Friend leukemia integration 1 transcription factor (Fli1), Mus musculus [P26323]

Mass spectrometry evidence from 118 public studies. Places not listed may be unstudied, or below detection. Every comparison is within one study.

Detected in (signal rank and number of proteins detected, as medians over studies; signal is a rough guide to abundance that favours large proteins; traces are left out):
- B cells — #1200 of 6000 (3 studies, 930 to 3100)
- mast cells — #1400 of 6600 (1 study)
- spleen B cells — #1300 of 5900 (2 studies, 1200 to 1400)
- activated B cells — #1600 of 7800 (2 studies, 1500 to 1700)
- cytotoxic T cells — #1700 of 6600 (5 studies, 1100 to 2000)
- blood progenitor cells — #2100 of 8300 (1 study)
- bone marrow pro/pre-B cells — #1500 of 4200 (1 study)
- Hoxb8-derived neutrophils — #1600 of 3900 (1 study)
- γδT17 cells — #1900 of 6100 (1 study)
- AML cells — #2000 of 5600 (1 study)
- bEnd.3 cells — #1900 of 5300 (2 studies, 1800 to 2100)
- Ba/F3 cells — #2000 of 5300 (2 studies, 1600 to 2300)
- spleen T cells — #1600 of 3300 (1 study)
- CD4+ T cells — #2300 of 7100 (7 studies, 1700 to 3000)
- pre-B cells — #1500 of 3000 (2 studies, 970 to 2100)
- peritoneal macrophages — #2400 of 6800 (1 study)
- microglia — #2300 of 6300 (7 studies, 1300 to 4100)
- activated splenocytes — #2100 of 5000 (1 study)
- blood basophils — #1900 of 3700 (1 study)
- Hoxb8 progenitor cells — #2100 of 4800 (1 study)
- naive CD8+ T cells — #2100 of 4700 (2 studies, 1600 to 2600)
- bone marrow monocytes — #2000 of 4100 (1 study)
- peritoneal exudate cells — #2200 of 4700 (1 study)
- CD8+ T cells — #2600 of 6600 (13 studies, middle half 2200 to 2700)
- blood myeloid cells — #2500 of 6000 (1 study)
- T cells — #2700 of 6800 (2 studies, 2100 to 3300)
- lineage-negative bone marrow cells — #2100 of 4000 (1 study)
- Th2 cells — #3000 of 7200 (2 studies, 1500 to 4500)
- bone marrow — #3100 of 7600 (2 studies, 2800 to 3400)
- naive CD4+ T cells — #2300 of 3800 (1 study)
- BV-2 cells — #2900 of 6200 (3 studies, 2600 to 4600)
- J774A.1 cells — #2900 of 5900 (1 study)
- peritoneal mast cells — #2500 of 4700 (1 study)
- thymus — #3400 of 7900 (2 studies, 3100 to 3600)
- immortalized bone marrow-derived macrophages — #2500 of 4300 (4 studies, 1900 to 3300)
- leukemia stem cells — #2900 of 6100 (2 studies, 2000 to 3900)
- bone marrow-derived macrophages — #3000 of 6200 (5 studies, 2900 to 4100)
- glomerular endothelial cells — #2400 of 4000 (1 study)
- kidney glomerulus — #3600 of 8800 (1 study)
- marginal zone B cells — #2700 of 4900 (1 study)
- splenic marginal zone B cells — #2700 of 4900 (1 study)
- glomeruli — #3900 of 9700 (1 study)
- bone marrow neutrophils — #2500 of 3800 (2 studies, 2300 to 2600)
- cultured microglia — #3300 of 7000 (1 study)
- hematopoietic progenitor cells — #3300 of 6600 (1 study)
- RAW264.7 cells — #3100 of 5500 (2 studies, 3000 to 3200)
- immortalized macrophages — #2900 of 4900 (1 study)
- IMG microglial cells — #3600 of 7700 (2 studies, 3400 to 3800)
- gonadal adipose tissue — #3300 of 6400 (1 study)
- preMegE bone marrow progenitors — #2700 of 4200 (1 study)
- BMA3.1A7 cells — #3200 of 5500 (1 study)
- MutuDC cells — #3400 of 6400 (1 study)
- femur — #3400 of 6200 (1 study)
- bone marrow inflammatory monocytes — #3600 of 6700 (1 study)
- pelvis — #3500 of 6100 (1 study)
- Th17 cells — #3600 of 6000 (1 study)
- forebrain — #4000 of 7600 (1 study)
- spleen — #4100 of 7800 (8 studies, middle half 3300 to 4600)
- forearm bone — #3800 of 6400 (1 study)
- brain endothelial cells — #3900 of 6400 (2 studies, 3500 to 4400)
- subcutaneous white adipose tissue — #4400 of 7100 (2 studies, 3200 to 5500)
- lymph node T cells — #4400 of 7000 (1 study)
- lung — #4700 of 7700 (2 studies, 3600 to 5800)
- kidney — #4600 of 6800 (1 study)
- spinal cord macrophages — #5100 of 8400 (1 study)
- gonadal white adipocytes — #5300 of 7600 (1 study)
- subcutaneous adipose tissue — #5700 of 8700 (1 study)
- visceral adipose tissue — #5800 of 8700 (1 study)

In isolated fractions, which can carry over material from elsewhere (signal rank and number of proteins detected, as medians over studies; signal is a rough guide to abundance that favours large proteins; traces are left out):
- bone marrow, cytoplasm — #1900 of 7300 (1 study)

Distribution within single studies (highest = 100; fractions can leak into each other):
- microglia 100, cultured microglia 13, BV-2 cells 7

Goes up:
- day 4 neutrophils vs day 0 progenitors, control cells [neutrophils differentiated from mouse Hoxb8 cells for 4 days vs mouse Hoxb8 cell-derived progenitors, before differentiation]: 1.8x (n=3)
- CDAHFD vs regular chow [liver of mice]: 1.6x (n=6)
- cerulein-induced acute pancreatitis vs sham [pancreas of mice]: 2x (n=6)
- 4 weeks vs 1 week of age [spleen of C57BL/6J mice]: 2.1x (n=10)

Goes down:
- activated vs naive [primary B cells from mouse lymph nodes]: 2.1x (n=3)
- anti-IgM (40 h) vs naive [B cells purified from lymph nodes of adult C57BL/6 mice]: 3x (n=3)
- anti-IgM + anti-CD40 (40 h) vs naive [B cells purified from lymph nodes of adult C57BL/6 mice]: 3.3x (n=3)
- anti-IgM + anti-CD40 + IL-4 (40 h) vs naive [B cells purified from lymph nodes of adult C57BL/6 mice]: 3.3x (n=3)
- anti-IgM + IL-4 (40 h) vs naive [B cells purified from lymph nodes of adult C57BL/6 mice]: 3.2x (n=3)
- CD3/CD28 activation for 24 h vs non-stimulated, empty vector [primary CD4+ T cells from mice transduced with an empty vector]: 1.9x (n=4)
- CD3/CD28 activation for 48 h vs non-stimulated, empty vector [primary CD4+ T cells from mice transduced with an empty vector]: 1.6x (n=4)
- CD3/CD28 stimulation for 48 h vs not stimulated, Foxk1 knockout [CD8+ T cells from wild-type mice]: 2.1x (n=4)
- Pam3CSK4 priming then transfected Kdo2-lipid A vs untreated [immortalized bone-marrow-derived macrophages from mice]: 2.2x (n=3)
- 4 weeks vs 1 week of age [kidney of C57BL/6J mice]: 1.8x (n=10)
- AML1-ETO-driven vs MLL-AF9-driven leukemia [leukemia stem cell-enriched GFP+Kit+ bone marrow cells from mice transplanted with LSK cells transduced with an oncogene]: 2x (n=4)
- Neisseria OMVs (50 µg/mL, 24 h) vs PBS [mouse macrophages in culture]: 2.3x (n=3)
- poly(I:C) (10 µg/ml, 24 h) vs untrained [macrophages differentiated in culture from mouse Hoxb8 progenitors with M-CSF]: 3.9x (n=4)
- IL-4 and IL-33 vs untreated [cultured primary mouse mast cells]: 1.5x (n=4)
- IgE, IL-4 and IL-33 vs untreated [cultured primary mouse mast cells]: 1.8x (n=4)
- Cln3Δex7/8 homozygous vs control, at 12 months of age [acutely isolated (CD11b MACS) microglia from mice]: 1.9x (n=4)
- IFN-γ activation vs resting [phagosomes isolated from RAW264.7 mouse macrophages]: 2.7x (n=3)
- LPS vs untreated, in ROSA control knockout cells [RAW264.7-Dox-Cas9 mouse macrophage cells with Cas9 induced by doxycycline]: 1.9x (n=3)
- hypoxia vs normoxia, wild type [murine T cells]: 1.5x (n=4)
- pathogenic Th2 (TSLP + anti-GITR) vs classical Th2 polarisation, in HDAC1 knockout cells [in vitro polarised CD4+ T cells from spleen and lymph nodes of mice]: 1.4x (n=4)

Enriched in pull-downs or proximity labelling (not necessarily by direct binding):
- wild-type Emu enhancer bait vs Emu enhancer with reversed CORE sequence bait [DNA pull-downs from nuclear extracts of mouse 38B9 pre-B lymphoma cells]: 5.2x (n=6)
- HA-IKZF1 wild-type pull-down vs control cells pull-down [anti-HA pull-downs from mouse B3 pre-B cells]: 48x (n=3)

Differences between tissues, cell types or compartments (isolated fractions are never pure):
- podocytes vs endothelial cells [Mus musculus]: quantified only in endothelial (n=5)

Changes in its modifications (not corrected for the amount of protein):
- S39 phosphorylation (P26323): JAK2 V617F vs wild-type JAK2, both untreated [mouse Ba/F3 pro-B cells expressing JAK2]: 1.8x lower (n=4)